== LOC123147500 (MI domain-containing protein), Triticum aestivum ==

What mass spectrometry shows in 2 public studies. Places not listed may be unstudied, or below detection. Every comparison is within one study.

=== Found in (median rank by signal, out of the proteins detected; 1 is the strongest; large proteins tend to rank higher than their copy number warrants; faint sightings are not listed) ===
- root | #820 of 6100 (1 study)
- wheat flour | #710 of 1900 (1 study)
- sourdough bread (microbial community with Triticum aestivum) | #1200 of 1800 (1 study)
- sourdough (microbial community with Triticum aestivum) | #1700 of 2500 (1 study)